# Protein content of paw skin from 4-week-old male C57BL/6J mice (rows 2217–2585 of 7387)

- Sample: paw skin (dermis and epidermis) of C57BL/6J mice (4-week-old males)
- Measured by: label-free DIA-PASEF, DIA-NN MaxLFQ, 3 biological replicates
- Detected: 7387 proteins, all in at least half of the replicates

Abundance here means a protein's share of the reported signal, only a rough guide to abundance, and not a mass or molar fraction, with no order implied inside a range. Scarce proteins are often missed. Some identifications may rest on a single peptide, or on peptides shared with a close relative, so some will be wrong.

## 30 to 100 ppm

| gene | protein name |
| --- | --- |
| Abcb6 | ATP-binding cassette sub-family B member 6 |
| Abr | Active breakpoint cluster region-related protein |
| Acad8 | Isobutyryl-CoA dehydrogenase, mitochondrial |
| Ace2 | Angiotensin-converting enzyme 2 |
| Acot7 | Cytosolic acyl coenzyme A thioester hydrolase |
| Acp3 | Prostatic acid phosphatase |
| Acsbg1 | Long-chain-fatty-acid--CoA ligase ACSBG1 |
| Acsf2 | Medium-chain acyl-CoA ligase ACSF2, mitochondrial |
| Actr1b | Beta-centractin |
| Acy1 | Aminoacylase-1 |
| Acyp2 | Acylphosphatase-2 |
| Ada | Adenosine deaminase |
| Adam10 | Disintegrin and metalloproteinase domain-containing protein 10 |
| Aebp1 | Adipocyte enhancer-binding protein 1 |
| Aga | N(4)-(beta-N-acetylglucosaminyl)-L-asparaginase |
| Agk | Acylglycerol kinase, mitochondrial |
| Akap12 | A-kinase anchor protein 12 |
| Akr7a2 | Aflatoxin B1 aldehyde reductase member 2 |
| Alad | Delta-aminolevulinic acid dehydratase |
| Alox8 | Polyunsaturated fatty acid lipoxygenase ALOX8 |
| Ambp | Protein AMBP |
| Anxa9 | Annexin A9 |
| Ap1g2 | AP-1 complex subunit gamma-like 2 |
| Ap3b1 | AP-3 complex subunit beta-1 |
| Ap3d1 | AP-3 complex subunit delta-1 |
| Aqp5 | Aquaporin-5 |
| Aqr | RNA helicase aquarius |
| Arhgap17 | Rho GTPase-activating protein 17 |
| Arhgef12 | Rho guanine nucleotide exchange factor 12 |
| Arhgef7 | Rho guanine nucleotide exchange factor 7 |
| Arl1 | ADP-ribosylation factor-like protein 1 |
| Arl2 | ADP-ribosylation factor-like protein 2 |
| Arl3 | ADP-ribosylation factor-like protein 3 |
| Arl6ip1 | ADP-ribosylation factor-like protein 6-interacting protein 1 |
| Armc1 | Armadillo repeat-containing protein 1 |
| Arpc5l | Actin-related protein 2/3 complex subunit 5-like protein |
| Asl | Argininosuccinate lyase |
| Atad3 |  |
| Atf1/Creb1 | Cyclic AMP-dependent transcription factor ATF-1 |
| Atp6v0a1 | V-type proton ATPase 116 kDa subunit a 1 |
| Atp6v0a4 | V-type proton ATPase 116 kDa subunit a 4 |
| Atp6v0c | V-type proton ATPase 16 kDa proteolipid subunit c |
| Atp6v1c1 | V-type proton ATPase subunit C 1 |
| Auh | Methylglutaconyl-CoA hydratase, mitochondrial |
| Bag1 | BAG family molecular chaperone regulator 1 |
| Bag6 | Large proline-rich protein BAG6 |
| Bccip | BRCA2 and CDKN1A-interacting protein |
| Bckdha | 2-oxoisovalerate dehydrogenase subunit alpha, mitochondrial |
| Bcl2l13 | Bcl-2-like protein 13 |
| Bcr | Breakpoint cluster region protein |
| Btf3 | Transcription factor BTF3 |
| Ca5b | Carbonic anhydrase 5B, mitochondrial |
| Camsap3 | Calmodulin-regulated spectrin-associated protein 3 |
| Carhsp1 | Calcium-regulated heat stable protein 1 |
| Cbx1 | Chromobox protein homolog 1 |
| Cc2d1a | Coiled-coil and C2 domain-containing protein 1A |
| Ccdc22 | Coiled-coil domain-containing protein 22 |
| Ccdc6 | Coiled-coil domain-containing protein 6 |
| Cd2ap | CD2-associated protein |
| Chl1 | Neural cell adhesion molecule L1-like protein |
| Chordc1 | Cysteine and histidine-rich domain-containing protein 1 |
| Chp1 | Calcineurin B homologous protein 1 |
| Chtop | Chromatin target of PRMT1 protein |
| Clpp | ATP-dependent Clp protease proteolytic subunit, mitochondrial |
| Cluh | Clustered mitochondria protein homolog |
| Clybl | Citramalyl-CoA lyase, mitochondrial |
| Cnot1 | CCR4-NOT transcription complex subunit 1 |
| Cnpy4 | Protein canopy homolog 4 |
| Cog5 | Conserved oligomeric Golgi complex subunit 5 |
| Col28a1 | Collagen alpha-1(XXVIII) chain |
| Col4a1 | Collagen alpha-1(IV) chain |
| Colgalt1 | Procollagen galactosyltransferase 1 |
| Copz2 | Coatomer subunit zeta-2 |
| Cpq | Carboxypeptidase Q |
| Cpt2 | Carnitine O-palmitoyltransferase 2, mitochondrial |
| Ctps1 | CTP synthase 1 |
| Ctsl | Procathepsin L |
| Ctss | Cathepsin S |
| Cul1 | Cullin-1 |
| Cul4a | Cullin-4A |
| Cyrib | CYFIP-related Rac1 interactor B |
| Cysrt1 | Cysteine-rich tail protein 1 |
| Cyth1/Cyth2/Cyth3 | Cytohesin-1 |
| Daam1 | Disheveled-associated activator of morphogenesis 1 |
| Dbn1 | Drebrin |
| Dctn4 | Dynactin subunit 4 |
| Dctn5 | Dynactin subunit 5 |
| Dctn6 | Dynactin subunit 6 |
| Ddx18 | ATP-dependent RNA helicase DDX18 |
| Derl1 | Derlin-1 |
| Dhrs7b | Dehydrogenase/reductase SDR family member 7B |
| Diablo | Diablo IAP-binding mitochondrial protein |
| Dip2b | Disco-interacting protein 2 homolog B |
| Dis3 | Exosome complex exonuclease RRP44 |
| Dis3l2 | DIS3-like exonuclease 2 |
| Dlgap4 | Disks large-associated protein 4 |
| Dnajb4 | DnaJ homolog subfamily B member 4 |
| Dnajc9 | DnaJ homolog subfamily C member 9 |
| Dnmt1 | DNA (cytosine-5)-methyltransferase 1 |
| Dpp7 | Dipeptidyl peptidase 2 |
| Dusp22 | Dual specificity protein phosphatase 22 |
| Dysf/Myof | Dysferlin |
| Edf1 | Endothelial differentiation-related factor 1 |
| Eipr1 | EARP and GARP complex-interacting protein 1 |
| Emc3 | ER membrane protein complex subunit 3 |
| Emc4 | ER membrane protein complex subunit 4 |
| Emc7 | Endoplasmic reticulum membrane protein complex subunit 7 |
| Emc8 | ER membrane protein complex subunit 8 |
| Enoph1 | Enolase-phosphatase E1 |
| Epb41l3 | Band 4.1-like protein 3 |
| Epn1 | Epsin-1 |
| Epn2/Epn3 | Epsin-2 |
| Esyt2 | Extended synaptotagmin-2 |
| Evl | Ena/VASP-like protein |
| Exoc1 | Exocyst complex component 1 |
| Exoc3 | Exocyst complex component 3 |
| Exoc4 | Exocyst complex component 4 |
| Exoc5 | Exocyst complex component 5 |
| Exosc2 | Exosome complex component RRP4 |
| Exosc9 | Exosome complex component RRP45 |
| Fam114a2 | Protein FAM114A2 |
| Fam177a1 | Protein FAM177A1 |
| Fam83c | Protein FAM83C |
| Fcho2 | F-BAR domain only protein 2 |
| Fech | Ferrochelatase, mitochondrial |
| Fitm2 | Acyl-coenzyme A diphosphatase FITM2 |
| Fkbp15 | FK506-binding protein 15 |
| Flot1 | Flotillin-1 |
| Fstl1 | Follistatin-related protein 1 |
| Fxr1 | RNA-binding protein FXR1 |
| G3bp2 | Ras GTPase-activating protein-binding protein 2 |
| Gak | Cyclin-G-associated kinase |
| Gas7 | Growth arrest-specific protein 7 |
| Gbe1 | 1,4-alpha-glucan-branching enzyme |
| Gfus | GDP-L-fucose synthase |
| Ghitm | Growth hormone-inducible transmembrane protein |
| Git1 | ARF GTPase-activating protein GIT1 |
| Gk5 | Glycerol kinase 5 |
| Gmppa | Mannose-1-phosphate guanylyltransferase regulatory subunit alpha |
| Gnl1 | Guanine nucleotide-binding protein-like 1 |
| Gnpda1/Gnpda2 | Glucosamine-6-phosphate deaminase 1 |
| Gnpda2 | Glucosamine-6-phosphate deaminase 2 |
| Gns | N-acetylglucosamine-6-sulfatase |
| Gopc | Golgi-associated PDZ and coiled-coil motif-containing protein |
| Gphn | Gephyrin |
| Gpld1 | Phosphatidylinositol-glycan-specific phospholipase D |
| Gstk1 | Glutathione S-transferase kappa 1 |
| Gtpbp4 | GTP-binding protein 4 |
| Guk1 | Guanylate kinase |
| H2-D1 |  |
| H2bc21 | Histone H2B type 2-E |
| Hacl1 | 2-hydroxyacyl-CoA lyase 1 |
| Hat1 | Histone acetyltransferase type B catalytic subunit |
| Hdac2 | Histone deacetylase 2 |
| Hectd1 | E3 ubiquitin-protein ligase HECTD1 |
| Hook3 | Protein Hook homolog 3 |
| Hpcal1 | Hippocalcin-like protein 1 |
| Ifi202 | Interferon-activable protein 202 |
| Ifitm3 | Interferon-induced transmembrane protein 3 |
| Ighg | Ig gamma-2A chain C region, A allele |
| Ighg1 |  |
| Ikbip | Inhibitor of nuclear factor kappa-B kinase-interacting protein |
| Impa2 | Inositol monophosphatase 2 |
| Inppl1/Uap1l1 | Phosphatidylinositol 3,4,5-trisphosphate 5-phosphatase 2 |
| Ints1 | Integrator complex subunit 1 |
| Irf6 | Interferon regulatory factor 6 |
| Itga5 | Integrin alpha-5 |
| Kank2 | KN motif and ankyrin repeat domain-containing protein 2 |
| Kif21a | Kinesin-like protein KIF21A |
| Kpna1 | Importin subunit alpha-5 |
| Kpna4 | Importin subunit alpha-3 |
| Krt7/Krt71/Krt74 | Keratin, type II cytoskeletal 7 |
| Krt73 | Keratin, type II cytoskeletal 73 |
| Lamtor3 | Ragulator complex protein LAMTOR3 |
| Larp7 | La-related protein 7 |
| Lemd2 | LEM domain-containing protein 2 |
| Lig3 | DNA ligase 3 |
| Lin7a/Lin7c | Protein lin-7 homolog A |
| Lox | Protein-lysine 6-oxidase |
| Lrrfip2 | Leucine-rich repeat flightless-interacting protein 2 |
| Luc7l3 | Luc7-like protein 3 |
| Lztfl1 | Leucine zipper transcription factor-like protein 1 |
| Mal2 | Protein MAL2 |
| Map1a/Map1b | Microtubule-associated protein 1A |
| Map2k1/Map2k2 | Dual specificity mitogen-activated protein kinase kinase 1 |
| Map2k4 | Dual specificity mitogen-activated protein kinase kinase 4 |
| Map3k3 | Mitogen-activated protein kinase kinase kinase 3 |
| Map4k4/Mink1 | Mitogen-activated protein kinase kinase kinase kinase 4 |
| Mark2 | Serine/threonine-protein kinase MARK2 |
| Matn2 | Matrilin-2 |
| Mbd2 | Methyl-CpG-binding domain protein 2 |
| Mcam | Cell surface glycoprotein MUC18 |
| Mcu | Calcium uniporter protein, mitochondrial |
| Mdp1 | Magnesium-dependent phosphatase 1 |
| Mecp2 | Methyl-CpG-binding protein 2 |
| Mfap5 | Microfibrillar-associated protein 5 |
| Mfge8 | Lactadherin |
| Mien1 | Migration and invasion enhancer 1 |
| Mindy1 | Ubiquitin carboxyl-terminal hydrolase MINDY-1 |
| MINDY3 |  |
| Mmut | Methylmalonyl-CoA mutase, mitochondrial |
| Mob4 | MOB-like protein phocein |
| Mpi | Mannose-6-phosphate isomerase |
| Mrps26 | Small ribosomal subunit protein mS26 |
| Msra | Mitochondrial peptide methionine sulfoxide reductase |
| Mta3 | Metastasis-associated protein MTA3 |
| Mtx1 | Metaxin-1 |
| Myadm | Myeloid-associated differentiation marker |
| Myo1b | Unconventional myosin-Ib |
| Myo5a | Unconventional myosin-Va |
| Naaa | N-acylethanolamine-hydrolyzing acid amidase |
| Nagk | N-acetyl-D-glucosamine kinase |
| Ncbp2 | Nuclear cap-binding protein subunit 2 |
| Ncoa5 | Nuclear receptor coactivator 5 |
| Ndufa4l2 | NADH dehydrogenase [ubiquinone] 1 alpha subcomplex subunit 4-like 2 |
| Ndufs5 | NADH dehydrogenase [ubiquinone] iron-sulfur protein 5 |
| Necap2 | Adaptin ear-binding coat-associated protein 2 |
| Nectin1 | Nectin-1 |
| Nek7 | Serine/threonine-protein kinase Nek7 |
| Nfkb1 | Nuclear factor NF-kappa-B p105 subunit |
| Nipsnap1 | Protein NipSnap homolog 1 |
| Nln | Neurolysin, mitochondrial |
| Nlrx1 | NLR family member X1 |
| Nmral1 | NmrA-like family domain-containing protein 1 |
| Nop2 | 28S rRNA (cytosine-C(5))-methyltransferase |
| Npc1 | NPC intracellular cholesterol transporter 1 |
| Nt5c2 | Cytosolic purine 5'-nucleotidase |
| Nt5c3b | 7-methylguanosine phosphate-specific 5'-nucleotidase |
| Nt5e | 5'-nucleotidase |
| Nudcd1 | NudC domain-containing protein 1 |
| Numb | Protein numb homolog |
| Nup160 | Nuclear pore complex protein Nup160 |
| Nxn | Nucleoredoxin |
| Obp1b | Odorant-binding protein 1b |
| Oga | Protein O-GlcNAcase |
| Ogt | UDP-N-acetylglucosamine--peptide N-acetylglucosaminyltransferase 110 kDa subunit |
| Olfml3 | Olfactomedin-like protein 3 |
| Opa1 | Dynamin-like GTPase OPA1, mitochondrial |
| Ostc | Oligosaccharyltransferase complex subunit OSTC |
| Paip1 | Polyadenylate-binding protein-interacting protein 1 |
| Papln | Papilin |
| Parp1 | Poly [ADP-ribose] polymerase 1 |
| Parp3 | Protein mono-ADP-ribosyltransferase PARP3 |
| Pccb | Propionyl-CoA carboxylase beta chain, mitochondrial |
| Pdk3 | [Pyruvate dehydrogenase (acetyl-transferring)] kinase isozyme 3, mitochondrial |
| Pgrmc2 | Membrane-associated progesterone receptor component 2 |
| Phpt1 | 14 kDa phosphohistidine phosphatase |
| Pik3r1 | Phosphatidylinositol 3-kinase regulatory subunit alpha |
| Pin1 | Peptidyl-prolyl cis-trans isomerase NIMA-interacting 1 |
| Pitrm1 | Presequence protease, mitochondrial |
| Pla2g4a | Cytosolic phospholipase A2 |
| Plrg1 | Pleiotropic regulator 1 |
| Pltp | Phospholipid transfer protein |
| Pmm1/Pmm2 | Phosphomannomutase 1 |
| Pmp2 | Myelin P2 protein |
| Pno1 | RNA-binding protein PNO1 |
| Podn | Podocan |
| Poglut3 | Protein O-glucosyltransferase 3 |
| Polr2e | DNA-directed RNA polymerases I, II, and III subunit RPABC1 |
| Ppie | Peptidyl-prolyl cis-trans isomerase E |
| Ppm1g | Protein phosphatase 1G |
| Ppm1j | Protein phosphatase 1J |
| Ppp4c | Serine/threonine-protein phosphatase 4 catalytic subunit |
| Ppp5c | Serine/threonine-protein phosphatase 5 |
| Ppt2 | Lysosomal thioesterase PPT2 |
| Praf2 | PRA1 family protein 2 |
| Prcp | Lysosomal Pro-X carboxypeptidase |
| Prkag1 | 5'-AMP-activated protein kinase subunit gamma-1 |
| Procr | Endothelial protein C receptor |
| Prorsd1 | Prolyl-tRNA synthetase associated domain-containing protein 1 |
| Prps2 | Ribose-phosphate pyrophosphokinase 2 |
| Prrc2c | Protein PRRC2C |
| Psip1 | PC4 and SFRS1-interacting protein |
| Psmb8 | Proteasome subunit beta type-8 |
| Ptgr2 | Prostaglandin reductase 2 |
| Pus1 | Pseudouridylate synthase 1 homolog |
| Pus7 | Pseudouridylate synthase 7 homolog |
| Pycr2 | Pyrroline-5-carboxylate reductase 2 |
| Rab23 | Ras-related protein Rab-23 |
| Rab27b | Ras-related protein Rab-27B |
| Rab5b | Ras-related protein Rab-5B |
| Rab8a | Ras-related protein Rab-8A |
| Rab9a | Ras-related protein Rab-9A |
| Rad21 | Double-strand-break repair protein rad21 homolog |
| Rae1 | mRNA export factor |
| Rap1gds1 | Rap1 GTPase-GDP dissociation stimulator 1 |
| Rbm12 | RNA-binding protein 12 |
| Rbp4 | Retinol-binding protein 4 |
| Reep4 | Receptor expression-enhancing protein 4 |
| Rnf126 | E3 ubiquitin-protein ligase RNF126 |
| RO60 | RNA-binding protein Ro60 |
| Rps6ka4 | Ribosomal protein S6 kinase alpha-4 |
| Rrp12 | RRP12-like protein |
| Rrs1 | Ribosome biogenesis regulatory protein homolog |
| RTRAF | RNA transcription, translation and transport factor protein |
| S100a3 | Protein S100-A3 |
| Sart3 | Spliceosome associated factor 3, U4/U6 recycling protein |
| Scamp1 | Secretory carrier-associated membrane protein 1 |
| Scrib | Protein scribble homolog |
| Serpina3n | Serine protease inhibitor A3N |
| Serpinf2 | Alpha-2-antiplasmin |
| Setd7 | Histone-lysine N-methyltransferase SETD7 |
| Sh3kbp1 | SH3 domain-containing kinase-binding protein 1 |
| Slc12a1/Slc12a2 | Solute carrier family 12 member 1 |
| Slc44a1 | Choline transporter-like protein 1 |
| Slc4a1 | Band 3 anion transport protein |
| Sltm | SAFB-like transcription modulator |
| Smarca2/Smarca4 | SWI/SNF-related matrix-associated actin-dependent regulator of chromatin subfamily A member 2 |
| Smarca4 | SWI/SNF-related matrix-associated actin-dependent regulator of chromatin subfamily A member 4 |
| Smarcb1 | SWI/SNF-related matrix-associated actin-dependent regulator of chromatin subfamily B member 1 |
| Smarcd2 | SWI/SNF-related matrix-associated actin-dependent regulator of chromatin subfamily D member 2 |
| Snap29 | Synaptosomal-associated protein 29 |
| Snf8 | Vacuolar-sorting protein SNF8 |
| Snw1 | SNW domain-containing protein 1 |
| Snx17 | Sorting nexin-17 |
| Snx27 | Sorting nexin-27 |
| Sorbs1 | Sorbin and SH3 domain-containing protein 1 |
| Sorbs3 | Vinexin |
| Spag9 | C-Jun-amino-terminal kinase-interacting protein 4 |
| Spryd4 | SPRY domain-containing protein 4 |
| Srpk1 | SRSF protein kinase 1 |
| Srprb | Signal recognition particle receptor subunit beta |
| Stat6 | Signal transducer and transcription activator 6 |
| Stk25/Stk26 | Serine/threonine-protein kinase 25 |
| Stom | Stomatin |
| Strn4 | Striatin-4 |
| Stub1 | E3 ubiquitin-protein ligase CHIP |
| Syne2 | Nesprin-2 |
| Tacc2 | Transforming acidic coiled-coil-containing protein 2 |
| Tbc1d10a | TBC1 domain family member 10A |
| Tbc1d15 | TBC1 domain family member 15 |
| Tbca | Tubulin-specific chaperone A |
| Tbl1x/Tbl1xr1 | F-box-like/WD repeat-containing protein TBL1X |
| Thbd | Thrombomodulin |
| Thoc2 | THO complex subunit 2 |
| Tiprl | TIP41-like protein |
| Tm9sf3 | Transmembrane 9 superfamily member 3 |
| Tmem33 | Transmembrane protein 33 |
| Tmod1/Tmod2/Tmod3 | Tropomodulin-1 |
| Tmod2 | Tropomodulin-2 |
| Top3b | DNA topoisomerase 3-beta-1 |
| Trappc5 | Trafficking protein particle complex subunit 5 |
| Tspan9 | Tetraspanin-9 |
| Txnrd1 | Thioredoxin reductase 1, cytoplasmic |
| Txnrd3 | Thioredoxin reductase 3 |
| Uba3 | NEDD8-activating enzyme E1 catalytic subunit |
| Ube2r2 | Ubiquitin-conjugating enzyme E2 R2 |
| Ube3a | Ubiquitin-protein ligase E3A |
| Ubfd1 | Ubiquitin domain-containing protein UBFD1 |
| Ugt1a6 | UDP-glucuronosyltransferase 1A6 |
| Uqcr10 | Cytochrome b-c1 complex subunit 9 |
| Usp15 | Ubiquitin carboxyl-terminal hydrolase 15 |
| Vapb | Vesicle-associated membrane protein-associated protein B |
| Vbp1 | Prefoldin subunit 3 |
| Vrk1 | Serine/threonine-protein kinase VRK1 |
| Vtn | Vitronectin |
| Wdr12 | Ribosome biogenesis protein WDR12 |
| Wdr77 | Methylosome protein WDR77 |
| Xpo5 | Exportin-5 |
| Xpo7 | Exportin-7 |
| Xpot | Exportin-T |
| Xrn1 | 5'-3' exoribonuclease 1 |
| Xrn2 | 5'-3' exoribonuclease 2 |
| Yod1 | Ubiquitin thioesterase OTU1 |
| Ythdf1/Ythdf2/Ythdf3 | YTH domain-containing family protein 1 |
| Zbtb8os | Protein archease |
| Zc3h15 | Zinc finger CCCH domain-containing protein 15 |
| Zc3hav1 | Zinc finger CCCH-type antiviral protein 1 |
| Zranb2 | Zinc finger Ran-binding domain-containing protein 2 |